Rattus norvegicus Alcam (CD166 antigen)

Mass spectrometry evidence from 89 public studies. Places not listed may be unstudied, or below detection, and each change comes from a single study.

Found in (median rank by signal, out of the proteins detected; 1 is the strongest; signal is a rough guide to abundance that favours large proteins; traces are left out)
R28 cells — #170 of 4200 (1 study)
neurointermediate lobe of pituitary — #280 of 7400 (2 studies, 220 to 340)
medial amygdala — #380 of 4500 (1 study)
medial prefrontal cortex — #410 of 4500 (1 study)
frontal cortex — #560 of 5800 (2 studies, 410 to 710)
cerebrospinal fluid — #210 of 730 (2 studies, 180 to 250)
nucleus accumbens — #650 of 5900 (2 studies, 420 to 880)
cultured neuronal cells — #700 of 6300 (1 study)
lateral septum — #560 of 3800 (1 study)
neocortex — #540 of 3300 (1 study)
hippocampus — #670 of 4200 (10 studies, middle half 600 to 780)
lung — #760 of 5100 (3 studies, 670 to 1100)
trigeminal ganglion — #760 of 4800 (1 study)
NR8383 cells — #710 of 3700 (2 studies, 620 to 800)
cochlea — #530 of 2000 (1 study)
spinal cord — #960 of 5500 (4 studies, 690 to 1700)
bronchoalveolar lavage fluid — #290 of 470 (1 study)
spinal dorsal horn — #600 of 1700 (1 study)
submandibular gland — #1000 of 4700 (1 study)
brain — #830 of 3000 (8 studies, middle half 570 to 1100)
cerebral cortex — #960 of 3900 (1 study)
left atrium — #1200 of 5600 (1 study)
biotube graft — #640 of 1600 (1 study)
bone marrow mesenchymal stromal cells — #1400 of 7300 (1 study)
cortical neurons — #950 of 3300 (2 studies, 760 to 1100)
glomerulus — #1400 of 6200 (1 study)
NR8383 macrophages — #630 of 1300 (1 study)
primitive heart tube — #1500 of 7100 (1 study)
right atrium — #1300 of 5700 (1 study)
liver — #1200 of 3400 (11 studies, middle half 910 to 1400)
INS-1E cells — #1800 of 6300 (2 studies, 850 to 2700)
prostate — #1500 of 3900 (1 study)
thymus — #1500 of 3800 (1 study)
cardiomyocytes — #1800 of 4700 (2 studies, 1400 to 2200)
cardiomyocyte-neuron co-culture — #1300 of 2500 (1 study)
atrial cardiomyocytes — #1800 of 4400 (1 study)
visual cortex — #1200 of 1900 (1 study)
urine — #1300 of 1900 (1 study)
right ventricle — #2400 of 5300 (1 study)
kidney — #2600 of 6200 (4 studies, 1900 to 2800)
heart primordium — #2900 of 7200 (1 study)
left ventricle — #2600 of 5400 (1 study)
heart — #2800 of 6400 (3 studies, 1400 to 4400)
kidney tubules — #2900 of 5900 (1 study)
oligodendrocyte precursor cells — #2400 of 3400 (1 study)
cerebellum molecular layer — #3300 of 5100 (1 study)

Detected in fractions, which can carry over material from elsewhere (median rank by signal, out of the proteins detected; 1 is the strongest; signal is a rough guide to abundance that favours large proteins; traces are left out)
cortical neurons, cell surface — #33 of 830 (1 study)
hippocampus, synaptoneurosomes — #110 of 3800 (1 study)
L6 myoblasts, membranes — #200 of 6200 (1 study)
frontal cortex, synaptosomes — #260 of 6700 (1 study)
cardiomyocytes, membranes and myofilaments — #180 of 1500 (1 study)
prefrontal cortex, synaptosomes — #200 of 1800 (1 study)
prefrontal cortex, non-synaptic mitochondria — #160 of 960 (1 study)
NR8383 cells, culture medium — #180 of 780 (1 study)
NR8383 macrophages, culture medium — #150 of 540 (1 study)
PC12 cells, culture medium — #270 of 1600 (2 studies, 210 to 340)
cultured neuronal cells, culture medium — #430 of 2900 (1 study)
hippocampus, synaptosomes — #380 of 2100 (1 study)
striatum, membranes — #400 of 2400 (1 study)
cultured neurons, membranes — #490 of 2300 (1 study)
brain, synaptic vesicles — #630 of 3200 (1 study)
INS-1E cells, nucleus — #1900 of 9300 (1 study)

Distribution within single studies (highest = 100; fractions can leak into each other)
left atrium 100, right atrium 68, right ventricle 26, left ventricle 21
brain 100, lung 79, liver 33, kidney 11, down to testis 6
lung 100, kidney 32, testis 13
angiotumoroids 100, microvascular fragment spheroids 81
fractions of INS-1E cells: nucleus 100, whole 48, membranes 33, cytoplasm 3

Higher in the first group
angiotumoroids of primary rat breast tumor cells co-cultured with adipose-derived microvascular fragments in low-attachment culture vs spheroids of primary rat breast tumor cells grown in low-attachment culture; angiotumoroid (tumor cells plus microvascular fragments) vs tumor cell spheroid: quantified only in Angiotumoroid (n=4)
secreted proteins in the culture medium of rat PC12 cells; VAMP7 knockout vs wild type: 13x (n=3)

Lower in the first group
colonic epithelial cells isolated from male Wistar Munich rats; bile acid diet (1% w/w, 10 days) vs control diet: 1.4x (n=5)
membrane-enriched fraction of rat L6 myoblast cell line differentiated into myotubes; 1 day of differentiation vs undifferentiated myoblasts: 1.6x (n=3)
membrane-enriched fraction of rat L6 myoblast cell line differentiated into myotubes; 3 days of differentiation vs undifferentiated myoblasts: 4x (n=3)
membrane-enriched fraction of rat L6 myoblast cell line differentiated into myotubes; 7-day myotubes vs undifferentiated myoblasts: 7.9x (n=3)
liver of male Sprague-Dawley rats; pork protein diet vs casein diet: 1.6x (n=10)
rat primary oligodendrocyte precursor cells differentiated into oligodendrocytes in culture for 72 h after siRNA electroporation; Fbxw7 siRNA knockdown vs non-targeting control siRNA: 1.3x (n=5)

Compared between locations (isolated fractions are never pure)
Rattus norvegicus; brain vs liver: 2.2x higher (n=3)
Rattus norvegicus INS-1E cells; cytoplasm vs total lysate: 21x lower (n=3)
Rattus norvegicus INS-1E cells; membrane fraction vs total lysate: 1.7x lower (n=3)
Rattus norvegicus INS-1E cells; nucleus vs total lysate: 1.8x higher (n=3)
Rattus norvegicus; kidney vs lung: 6.4x lower (n=8, technical repeats)
Rattus norvegicus; tubules vs glomeruli, after ex vivo perifusion: 5x lower (n=3)
heart tissue of rats; left atrium vs left ventricle: 4x higher (n=3)
Rattus norvegicus; liver vs brain: 3.1x lower (n=8, technical repeats)
Rattus norvegicus; lung vs kidney: 2.9x higher (n=4)
heart tissue of rats; right atrium vs right ventricle: 2.6x higher (n=3)
Rattus norvegicus; testis vs liver, both fresh frozen: 8.5x lower (n=4)
Rattus norvegicus; testis vs kidney: 2.3x lower (n=4)